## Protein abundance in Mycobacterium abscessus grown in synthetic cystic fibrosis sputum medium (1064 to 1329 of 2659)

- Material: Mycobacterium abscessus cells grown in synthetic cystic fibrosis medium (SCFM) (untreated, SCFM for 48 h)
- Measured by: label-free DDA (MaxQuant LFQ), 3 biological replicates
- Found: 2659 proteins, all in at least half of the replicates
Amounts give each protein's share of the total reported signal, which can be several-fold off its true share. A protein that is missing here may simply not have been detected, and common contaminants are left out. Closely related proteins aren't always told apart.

rank	symbol	protein_name	share (ppm)
1064	MAB_2545c	Hypothetical nitrilase/cyanide hydratase and apolipoprotein N-acyltransferase	140
1065	MAB_4584c	Putative S-adenosyl-L-methionine-dependent methyltransferase MAB_4584c	140
1066	MAB_3900c	Ferritin/DPS protein domain-containing protein	140
1067	secF	Protein-export membrane protein SecF	140
1068	MAB_3859c	Possible enoyl-CoA hydratase/isomerase	140
1069	MAB_2755c	Glutathione synthase/ribosomal protein S6 modification enzyme	140
1070	MAB_0982c	Putative acyl-CoA hydrolase/thioesterase	140
1071	MAB_2229c	Hypothetical PE family protein	140
1072	MAB_3418	Putative transcriptional regulator, TetR family	140
1073	MAB_0948c	Protoporphyrinogen oxidase	140
1074	MAB_0630	CobQ/CobB/MinD/ParA nucleotide binding domain-containing protein	140
1075	MAB_4658	Putative transcriptional regulator, LysR family	140
1076	MAB_2719c	NfeD-like C-terminal domain-containing protein	140
1077	lysA	Diaminopimelate decarboxylase	140
1078	MAB_4119	Carboxymuconolactone decarboxylase-like domain-containing protein	140
1079	MAB_2091	PNPLA domain-containing protein	140
1080	MAB_2393c	Protein kinase domain-containing protein	140
1081	MAB_4002c	Putative acyltransferase	140
1082	MAB_4553	RNA polymerase sigma factor	140
1083	MAB_2869	Putative glyoxalase/bleomycin resistance protein	140
1084	MAB_4140	Activator of Hsp90 ATPase homologue 1-like C-terminal domain-containing protein	140
1085	pfkA	ATP-dependent 6-phosphofructokinase	140
1086	MAB_3534	Possible phosphoglycerate mutase EntD	140
1087	MAB_2885	Putative transcriptional regulator, TetR-family	140
1088	moaC	Cyclic pyranopterin monophosphate synthase	140
1089	MAB_0033c	Serine/threonine-protein kinase PknB	140
1090	MAB_3789c	Possible protease IV SppA (Endopeptidase IV)	140
1091	MAB_1644	DUF3298 domain-containing protein	140
1092	MAB_4300	Putative hydrolase, alpha/beta fold	140
1093	lepA	Elongation factor 4	140
1094	MAB_1036	Putative TetR-family transcriptional regulator	140
1095	MAB_3279c	Putative phosphatase/kinase	140
1096	MAB_4213c	Probable lipoprotein aminopeptidase LpqL	140
1097	MAB_0935c	Putative fatty-acid--CoA ligase FadD	140
1098	MAB_1256c	Lipid droplet-associated protein	140
1099	MAB_0171	UDP-galactofuranosyl transferase GlfT2	140
1100	nuoB	NADH-quinone oxidoreductase subunit B	140
1101	nuoD	NADH-quinone oxidoreductase subunit D	140
1102	MAB_4331c	Putative glyoxalase/bleomycin resistance protein	140
1103	MAB_0624	Probable hydratase/decarboxylase	140
1104	ddl	D-alanine--D-alanine ligase	140
1105	MAB_0501c	Probable peptidase S15	140
1106	MAB_3455c	Putative acyl-CoA thiolase	130
1107	MAB_4780	MaoC-like dehydratase	130
1108	MAB_1623	Probable phosphoglycerate mutase	130
1109	MAB_2129	Methionine synthase	130
1110	MAB_2594	Uncharacterized protein	130
1111	rsfS	Ribosomal silencing factor RsfS	130
1112	MAB_1917	Diacylglycerol O-acyltransferase	130
1113	MAB_3490c	Lipoprotein	130
1114	MAB_3115	Uncharacterized protein	130
1115	hisF	Imidazole glycerol phosphate synthase subunit HisF	130
1116	MAB_0761c	Putative 3-hydroxyacyl-CoA dehydrogenase	130
1117	MAB_3157c	Possible magnesium-chelatase	130
1118	MAB_3938	Putative Clp protease subunit	130
1119	MAB_0125c	S-adenosyl-L-methionine-dependent methyltransferase	130
1120	MAB_0640c	Molybdopterin molybdenumtransferase	130
1121	MAB_3216c	Putative transcriptional regulator, TetR family	130
1122	MAB_3779	dTDP-glucose 4,6-dehydratase	130
1123	hisB	Imidazoleglycerol-phosphate dehydratase	130
1124	cobT	Nicotinate-nucleotide--dimethylbenzimidazole phosphoribosyltransferase	130
1125	MAB_0319	Nucleoid-associated protein MAB_0319	130
1126	MAB_0628	AAA domain-containing protein	130
1127	pat	Aromatic amino acid aminotransferase	130
1128	MAB_3050	Putative glutamate ABC transporter, ATP-binding protein	130
1129	MAB_2415c	Transcriptional regulator BlaI	130
1130	MAB_1366c	Iron-sulfur cluster carrier protein	130
1131	MAB_2361	DNA repair protein RecN	130
1132	MAB_3714c	Putative two-component system response regulator,LuxR family	130
1133	MAB_3291	Possible hydrolase MutT/NUDIX	130
1134	MAB_1318c	Probable catechol-o-methyltransferase	130
1135	MAB_4498c	Putative two-component system response regulator,LuxR family	130
1136	MAB_4651c	Putative L-carnitine dehydratase	130
1137	MAB_2106c	Probable conserved lipoprotein LppL	130
1138	MAB_1076	Mycobacterial persistence regulator MrpA (Two component response transcriptional regulatory protein)	130
1139	MAB_0130	Putative hydrolase	130
1140	MAB_4934c	Poly(A) polymerase PcnA	130
1141	pheA	Prephenate dehydratase	130
1142	MAB_3704	Peptidase S15	130
1143	MAB_0199	Probable phosphoesterase, PA-phosphatase related protein	130
1144	MAB_3757	EccD-like transmembrane domain-containing protein	130
1145	MAB_1960c	Probable asparagine synthetase AsnB	130
1146	MAB_2710c	Putative kinase ArgK	130
1147	MAB_0876	DUF3027 domain-containing protein	130
1148	MAB_0485	Putative oxidoreductase	130
1149	MAB_0955c	histidine kinase	130
1150	MAB_3250c	Probable transcriptional regulatory protein KdpE	130
1151	MAB_1292c	Probable O-methyltransferase OMT	130
1152	MAB_4868c	Uncharacterized protein	130
1153	MAB_4130	Probable peptidase	130
1154	MAB_0147c	ESX secretion-associated protein EspG	130
1155	MAB_0539	Conserved hypothetical transmembrane protein	130
1156	MAB_0407c	Calcineurin-like phosphoesterase domain-containing protein	130
1157	MAB_2469	Barstar (barnase inhibitor) domain-containing protein	130
1158	MAB_3492c	EcsC family protein	130
1159	mfs	Triacylglyceride transporter MAB_2807	130
1160	MAB_0389c	Putative regulatory protein	130
1161	MAB_1333	DinB-like domain-containing protein	130
1162	MAB_4532c	N-acetyltransferase Eis	130
1163	MAB_2987	Outer membrane receptor protein	130
1164	MAB_1646c	Probable monooxygenase, FAD-binding	130
1165	MAB_1307c	Putative pterin-4-alpha-carbinolamine dehydratase	130
1166	MAB_4421	Putative succinate dehydrogenase	130
1167	MAB_4326c	Uncharacterized protein	130
1168	MAB_3845c	SHOCT domain-containing protein	130
1169	MAB_3032	Probable soluble pyridine nucleotide transhydrogenase	130
1170	MAB_0535	Dihydropteroate synthase	130
1171	MAB_1070c	Probable acyl-CoA dehydrogenase	130
1172	MAB_0426	Probable peptide ABC transporter DppA	130
1173	MAB_3995	Hydrolase	120
1174	nuoI	NADH-quinone oxidoreductase subunit I	120
1175	MAB_2970c	Polyketide cyclase / dehydrase and lipid transport	120
1176	MAB_3884	Possible flavoprotein	120
1177	MAB_4761	ABC transporter ATP-binding protein	120
1178	MAB_1047c	Probable dihydrodipicolinate synthetase DapA	120
1179	MAB_3879	ABC1 atypical kinase-like domain-containing protein	120
1180	MAB_1517c	Probable O-methyltransferase Omt	120
1181	MAB_2046	Possible transcriptional regulator, TetR family	120
1182	MAB_0315	3-hydroxy-9,10-secoandrosta-1,3,5(10)-triene-9,17-dione monooxygenase	120
1183	ispE	4-diphosphocytidyl-2-C-methyl-D-erythritol kinase	120
1184	MAB_1930c	Conserved hypothetical integral membrane protein	120
1185	MAB_3372	Putative transcriptional regulator, TetR family	120
1186	MAB_3410	Transcriptional regulator	120
1187	MAB_4525	Lipid/polyisoprenoid-binding YceI-like domain-containing protein	120
1188	MAB_0318c	MurNAc-LAA domain-containing protein	120
1189	MAB_4634c	Putative TetR-family transcriptional regulator	120
1190	MAB_0598	Short-chain dehydrogenase/reductase	120
1191	MAB_2498c	Proline rich protein	120
1192	MAB_1587c	Probable fatty acid desaturase	120
1193	MAB_3650	Putative TetR-family transcriptional regulator	120
1194	thiG	Thiazole synthase	120
1195	MAB_4624	Putative phenylacetic acid degradation protein	120
1196	MAB_0431c	Inhibition of morphological differentiation protein	120
1197	MAB_4522c	Possible epoxide hydrolase EphF	120
1198	hisC	Histidinol-phosphate aminotransferase	120
1199	MAB_0252	Alpha/beta hydrolase	120
1200	MAB_1965c	Pyridoxamine 5-phosphate oxidase putative domain-containing protein	120
1201	MAB_1944c	Epimerase family protein	120
1202	MAB_3333	Probable conserved lipoprotein LppZ	120
1203	MAB_3957	Superoxide dismutase	120
1204	MAB_2420c	PknH-like extracellular domain-containing protein	120
1205	MAB_4828c	Uncharacterized protein	120
1206	MAB_4013c	Ppx/GppA phosphatase domain-containing protein	120
1207	MAB_1982	Putative arsenite-transporting ATPase	120
1208	MAB_3371c	Polyketide cyclase / dehydrase and lipid transport	120
1209	MAB_1858	Probable ABC transporter antibiotic-transport ATP-binding protein	120
1210	MAB_4245c	biotin carboxylase	120
1211	MAB_0574c	LamB/YcsF family protein	120
1212	MAB_p20c	Cobyrinic acid a,c-diamine synthase or chromosome partitioning protein ParA	120
1213	rsmI	Ribosomal RNA small subunit methyltransferase I	120
1214	MAB_4099c	Phenyloxazoline synthase MbtB	120
1215	MAB_4577c	NAD(P) transhydrogenase subunit beta	120
1216	MAB_1604	Probable folylpolyglutamate synthase FolC	120
1217	MAB_0279c	DNA ligase (ATP)	120
1218	MAB_3881	Cyclopropane-fatty-acyl-phospholipid synthase 1	120
1219	MAB_1685	Putative decarboxylase	120
1220	MAB_3109c	Riboflavin biosynthesis protein	120
1221	MAB_2110	DUF3090 domain-containing protein	120
1222	MAB_0068	Putative transcriptional regulator, GntR family	120
1223	MAB_3543c	RNA polymerase sigma factor	120
1224	MAB_4197	Phosphomethylpyrimidine kinase (ThiD)	120
1225	MAB_4113	Glucose-1-phosphate thymidylyltransferase	120
1226	MAB_2623c	Branched-chain amino acid ABC transporter (LivG)	120
1227	MAB_1596	PASTA domain-containing protein	120
1228	MAB_1635	Circularly permuted ATPgrasp domain-containing protein	120
1229	MAB_1284c	Uncharacterized protein	120
1230	MAB_1376	Suppressor of fused-like domain-containing protein	120
1231	MAB_2050	Putative HTH-type transcriptional regulator AraC	120
1232	MAB_3465	Putative sulfate transporter/antisigma-factor	120
1233	MAB_0700c	Putative Dyp-type peroxidase	120
1234	MAB_0151c	Septum formation-related domain-containing protein	120
1235	MAB_297	Peptidase S33 tripeptidyl aminopeptidase-like C-terminal domain-containing protein	120
1236	MAB_3428c	RNA polymerase sigma factor	120
1237	MAB_2855c	Kae1-associated kinase	120
1238	MAB_0243	Uncharacterized protein	120
1239	ppa	Inorganic pyrophosphatase	110
1240	MAB_4606c	Putative S-adenosyl-L-methionine-dependent methyltransferase MAB_4606c	110
1241	MAB_0827	Hypothetical short-chain dehydrogenase/reductase	110
1242	MAB_0930	Putative ferredoxin/ferredoxin--NADP reductase	110
1243	MAB_1993	Methylenetetrahydrofolate reductase	110
1244	MAB_0138	Putative transcriptional regulator, TetR family	110
1245	alc	Probable allantoicase	110
1246	MAB_4335	Putative short-chain dehydrogenase/reductase	110
1247	MAB_4116c	Putative membrane protein, MmpL	110
1248	MAB_4360c	Possible transcriptional TetR regulatory protein	110
1249	MAB_0186c	Probable arabinosyltransferase A	110
1250	MAB_1972c	Methyltransferase type 11 domain-containing protein	110
1251	MAB_2622c	Branched-chain amino acid ABC transporter (LivF)	110
1252	MAB_0197	Putative alkylhydroperoxidase AhpD core	110
1253	MAB_0585	Possible 2,3-dihydroxybiphenyl 1,2-dioxygenase	110
1254	MAB_1630c	EfeO-type cupredoxin-like domain-containing protein	110
1255	murF	UDP-N-acetylmuramoyl-tripeptide--D-alanyl-D-alanine ligase	110
1256	MAB_1462c	VOC domain-containing protein	110
1257	MAB_4169	Possible lipid carrier protein or keto acyl-COA thiolase	110
1258	MAB_2583c	Putative transcription regulator, AraC family	110
1259	MAB_3625c	Conserved hypothetical transmembrane protein	110
1260	MAB_2011	Pyridoxal phosphate homeostasis protein	110
1261	MAB_2975c	AFG1-like ATPase	110
1262	MAB_3271	Luciferase-like domain-containing protein	110
1263	MAB_3635c	Gluconokinase	110
1264	MAB_0507	Diacylglycerol O-acyltransferase	110
1265	ileS	Isoleucine--tRNA ligase	110
1266	MAB_4227c	Putative glycosyl hydrolase	110
1267	proA	Gamma-glutamyl phosphate reductase	110
1268	MAB_0363c	Glutamine-fructose-6-phosphate transaminase	110
1269	MAB_3028	RNA polymerase sigma factor	110
1270	MAB_0379	Dehydratase	110
1271	MAB_3205c	FAD-binding FR-type domain-containing protein	110
1272	MAB_2045	Putative hydrolase (Alpha/beta fold)	110
1273	MAB_0563	Thioesterase domain-containing protein	110
1274	MAB_4903	Lipoprotein	110
1275	MAB_1081	Hypothetical porin	110
1276	MAB_0877c	SRPBCC family protein	110
1277	MAB_2293	Putative transcriptional regulator, MarR family	110
1278	MAB_0696c	Metallo-beta-lactamase domain-containing protein	110
1279	pyrB	Aspartate carbamoyltransferase catalytic subunit	110
1280	MAB_0866	Probable molybdopterin-converting factor subunit 2 (MoaE)	110
1281	MAB_3706	Polymerase beta nucleotidyltransferase domain-containing protein	110
1282	MAB_2471c	Ferric uptake regulation protein FurA	110
1283	MAB_0998	Transcriptional regulator, LysR family	110
1284	MAB_1407c	Probable oxidoreductase	110
1285	MAB_1476	DUF2017 domain-containing protein	110
1286	MAB_0173	UbiA prenyltransferase family protein	110
1287	MAB_4521c	AI-2E family transporter	110
1288	MAB_0272	Uncharacterized protein	110
1289	folE	GTP cyclohydrolase 1	110
1290	MAB_2881c	Preprotein translocase subunit YajC	110
1291	murB	UDP-N-acetylenolpyruvoylglucosamine reductase	110
1292	MAB_3934c	Possible hydrolase, alpha/beta fold	110
1293	murG	UDP-N-acetylglucosamine--N-acetylmuramyl-(pentapeptide) pyrophosphoryl-undecaprenol N-acetylglucosamine transferase	110
1294	purF	Amidophosphoribosyltransferase	110
1295	MAB_4946	Putative transcriptional regulator, TetR	110
1296	MAB_4026c	Probable transcriptional regulatory protein TetR	110
1297	MAB_4458c	Putative secreted hydrolase	110
1298	MAB_0695	Putative fumarate reductase/succinate dehydrogenase	100
1299	aroK	Shikimate kinase	100
1300	mfd	Transcription-repair-coupling factor	100
1301	MAB_1989c	Activator of Hsp90 ATPase homologue 1-like C-terminal domain-containing protein	100
1302	MAB_1926	Putative transcriptional regulatory protein PrrA	100
1303	MAB_1125c	Hypothetical acetyltransferase, GNAT family	100
1304	MAB_3658c	Putative peptidase/amidohydrolase	100
1305	MAB_2810c	Probable Fmu protein (SUN protein)	100
1306	fni	Isopentenyl-diphosphate delta-isomerase	100
1307	MAB_0384	ParB/Sulfiredoxin domain-containing protein	100
1308	MAB_0366	Luciferase-like domain-containing protein	100
1309	MAB_0579c	Putative transcriptional regulator, TetR family	100
1310	MAB_2356	Tetratrico peptide repeat group 5 domain-containing protein	100
1311	MAB_4740	Possible beta-1,3-glucanase	100
1312	MAB_1473c	HTH tetR-type domain-containing protein	100
1313	MAB_3295	Putative transcriptional regulator, IclR family	100
1314	MAB_4252c	DUF3151 domain-containing protein	100
1315	uvrA	UvrABC system protein A	100
1316	MAB_4952c	R3H domain-containing protein	100
1317	rimP	Ribosome maturation factor RimP	100
1318	MAB_3756c	Putative FtsK/SpoIIIE family protein	100
1319	MAB_1089	Transmembrane protein	100
1320	hisH	Imidazole glycerol phosphate synthase subunit HisH	100
1321	MAB_1681	N-acetyltransferase domain-containing protein	100
1322	MAB_4414	Putative NAD-binding protein (D-isomer specific 2-hydroxyacid dehydrogenase)	100
1323	MAB_4115c	Putative membrane protein, MmpL	100
1324	MAB_3538	DAGKc domain-containing protein	100
1325	MAB_2542	Pyridoxamine 5-phosphate oxidase putative domain-containing protein	100
1326	MAB_1636	DUF403 domain-containing protein	100
1327	MAB_1903	GTP cyclohydrolase 1 type 2 homolog	100
1328	MAB_0353	PknH-like extracellular domain-containing protein	100
1329	MAB_0705	DoxX family protein	100